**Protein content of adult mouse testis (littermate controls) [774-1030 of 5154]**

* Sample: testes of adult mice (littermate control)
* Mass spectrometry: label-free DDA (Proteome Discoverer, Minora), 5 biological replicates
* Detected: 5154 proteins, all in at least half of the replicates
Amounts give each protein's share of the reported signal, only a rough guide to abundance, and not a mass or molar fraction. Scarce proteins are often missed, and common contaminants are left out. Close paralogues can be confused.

774. Tubb4a: 0.02%
775. Aimp1: 0.02%
776. Rps28: 0.02%
777. Uba3: 0.02%
778. H1-4: 0.02%
779. Fdxr: 0.02%
780. Uap1l1: 0.02%
781. Uchl5: 0.02%
782. Fubp1: 0.02%
783. Psme4: 0.02%
784. Adsl: 0.02%
785. Ccdc39: 0.02%
786. Tex30: 0.02%
787. Eif2s2: 0.02%
788. Lonp1: 0.02%
789. Etfa: 0.02%
790. Cops2: 0.02%
791. Nap1l1: 0.02%
792. Actr3: 0.02%
793. Atp6v1b2: 0.02%
794. Cdk1: 0.02%
795. Ralb: 0.02%
796. Cbr1: 0.02%
797. Ehd1: 0.02%
798. Eif4e: 0.02%
799. Hibadh: 0.02%
800. Dnaja1: 0.02%
801. Akr7a2: 0.02%
802. Ckap4: 0.02%
803. Uqcrfs1: 0.02%
804. Sh3d21: 0.02%
805. Ecpas: 0.02%
806. Rplp2: 0.02%
807. Trip12: 0.02%
808. Ngly1: 0.02%
809. Wdr19: 0.02%
810. Ap2m1: 0.02%
811. Map1b: 0.019%
812. Snrpa: 0.019%
813. Tnpo3: 0.019%
814. Cat: 0.019%
815. Zp3r: 0.019%
816. Chchd2: 0.019%
817. Ctps1: 0.019%
818. Tekt4: 0.019%
819. Metap2: 0.019%
820. Tnpo1: 0.019%
821. Otub1: 0.019%
822. Dpysl5: 0.019%
823. Cul5: 0.019%
824. Rab6a: 0.019%
825. Actl6a: 0.019%
826. Rac1: 0.019%
827. Txnl1: 0.019%
828. Arf4: 0.019%
829. Rnf17: 0.019%
830. Lamp1: 0.019%
831. Ak2: 0.019%
832. Hnrnpll: 0.019%
833. Pcmt1: 0.019%
834. Ces1d: 0.019%
835. Ppm1b: 0.019%
836. Huwe1: 0.019%
837. Ddx39a: 0.019%
838. Sars1: 0.019%
839. Dctn2: 0.018%
840. Cfl2: 0.018%
841. Gsn: 0.018%
842. Nmes1: 0.018%
843. Cycs: 0.018%
844. Rps21: 0.018%
845. Srsf6: 0.018%
846. Rhoa: 0.018%
847. Dync1li2: 0.018%
848. Flnb: 0.018%
849. Hbb-b2: 0.018%, detected in 4 of 5
850. Ncbp1: 0.018%
851. Sh3glb1: 0.018%
852. Csnk1a1: 0.018%
853. Psat1: 0.018%
854. Gstk1: 0.018%
855. Eif3d: 0.018%
856. Fkbp1a: 0.018%
857. Nae1: 0.018%
858. Rps23: 0.018%
859. Anxa6: 0.018%
860. Acrv1: 0.018%
861. Thrap3: 0.018%
862. Iars2: 0.018%
863. Drap1: 0.018%
864. Ciapin1: 0.018%
865. Gsta3: 0.018%
866. Dync1i2: 0.018%
867. Rpl36a: 0.018%
868. Prdx3: 0.018%
869. Pcca: 0.018%
870. Cep72: 0.018%
871. Mlec: 0.018%
872. Cp: 0.018%
873. Csnk2b: 0.018%
874. Septin2: 0.018%
875. Acot9: 0.018%
876. Ndufv1: 0.018%
877. Serbp1: 0.018%
878. Dtymk: 0.017%
879. Syne2: 0.017%
880. Pfkm: 0.017%
881. Acadm: 0.017%
882. Cirbp: 0.017%
883. Srrt: 0.017%
884. Ap1g1: 0.017%
885. Nagk: 0.017%
886. Srsf7: 0.017%
887. Bub3: 0.017%
888. Naa15: 0.017%
889. Prmt5: 0.017%
890. Eif4a3: 0.017%
891. Ppp2r1b: 0.017%
892. Trap1: 0.017%
893. Eif4g2: 0.017%
894. Lasp1: 0.017%
895. Supt16h: 0.017%
896. Eif2s3x: 0.017%
897. Faf2: 0.017%
898. Atxn2l: 0.017%
899. Wnk1: 0.017%
900. Yars1: 0.017%
901. Atp1a4: 0.017%
902. Rpl17: 0.017%
903. Xpo7: 0.017%
904. Vwa8: 0.017%
905. Tmed10: 0.017%
906. Izumo1: 0.017%
907. Snrnp70: 0.017%
908. Larp1: 0.017%
909. Timm44: 0.017%
910. Fh: 0.017%
911. Adad1: 0.017%
912. Uba1y: 0.016%
913. Sec23a: 0.016%
914. Rab7a: 0.016%
915. Ddx6: 0.016%
916. Garin3: 0.016%
917. Rpl29: 0.016%
918. Esd: 0.016%
919. Mrc1: 0.016%
920. Erp44: 0.016%
921. Acads: 0.016%
922. Gosr1: 0.016%
923. Clic1: 0.016%
924. Ufd1: 0.016%
925. Odad2: 0.016%
926. NM_008228_1-Hdac1_cds: 0.016%
927. Khdrbs1: 0.016%
928. Gorasp2: 0.016%
929. Hnrnpul2: 0.016%
930. Samm50: 0.016%
931. Eif4h: 0.016%
932. Pfas: 0.016%
933. Acaca: 0.016%
934. Prkra: 0.016%
935. Tpd52l2: 0.016%
936. Aspscr1: 0.016%
937. Cnot1: 0.016%
938. Rbmxl1: 0.016%
939. Pygb: 0.016%
940. Tpm1: 0.016%
941. Tpr: 0.016%
942. Ppm1g: 0.016%
943. Apoh: 0.016%
944. Ubxn1: 0.016%
945. Prrc2a: 0.016%
946. Snd1: 0.016%
947. Adissp: 0.016%
948. Espn: 0.016%
949. Psmc4: 0.016%
950. Prps1: 0.016%
951. Gmfb: 0.016%
952. NR_002885_1-Gm10052_cds: 0.016%
953. Psmb2: 0.016%
954. Ift74: 0.016%
955. Fhl1: 0.016%
956. Arpc2: 0.016%
957. Atp5pd: 0.016%
958. Ube2d3: 0.016%
959. Rab18: 0.015%
960. Pkn1: 0.015%
961. Atxn10: 0.015%
962. Baz2a: 0.015%
963. Vps26a: 0.015%
964. Coro1b: 0.015%
965. Lrrc34: 0.015%
966. Ift81: 0.015%
967. Rab5c: 0.015%
968. Ddah1: 0.015%
969. Ranbp2: 0.015%
970. 135149737-135159682(+): 0.015%
971. Uqcrb: 0.015%
972. Rsph6a: 0.015%
973. Lrrc47: 0.015%
974. Gnl1: 0.015%
975. Rnh1: 0.015%
976. Napa: 0.015%
977. Rab10: 0.015%
978. Cdc5l: 0.015%
979. Nars1: 0.015%
980. Gstp2: 0.015%
981. Slmap: 0.015%
982. Tfrc: 0.015%
983. Pdcl2: 0.015%
984. Etfdh: 0.015%
985. Cul1: 0.015%
986. Rrp1: 0.015%
987. Cyct: 0.015%
988. Rpl35: 0.015%
989. Eps15: 0.015%
990. Pdxdc1: 0.015%
991. Ubap2l: 0.015%
992. Pbp2: 0.015%
993. Sypl1: 0.015%
994. Ppme1: 0.015%
995. Ech1: 0.015%
996. Pkn2: 0.015%
997. Plin3: 0.015%
998. Mprip: 0.015%
999. Csde1: 0.015%
1000. Sf3a3: 0.015%
1001. Atp13a1: 0.015%
1002. Pitrm1: 0.015%
1003. Ykt6: 0.015%
1004. Nploc4: 0.015%
1005. Anp32a: 0.015%
1006. Eef1b: 0.015%
1007. Rpl32: 0.014%
1008. Ybx1: 0.014%
1009. Adk: 0.014%
1010. Cdv3: 0.014%
1011. Sat2: 0.014%
1012. Acox3: 0.014%
1013. Carmil1: 0.014%
1014. Ndufa10: 0.014%
1015. Msn: 0.014%
1016. Tsn: 0.014%
1017. Lig3: 0.014%
1018. Lpcat3: 0.014%
1019. Bcap29: 0.014%
1020. Ptma: 0.014%
1021. Ca2: 0.014%
1022. Pbk: 0.014%
1023. Ufl1: 0.014%
1024. Nsf: 0.014%
1025. Cdc42: 0.014%
1026. Tra2b: 0.014%
1027. Paip1: 0.014%
1028. Git1: 0.014%
1029. Slc7a5: 0.014%
1030. Caprin1: 0.014%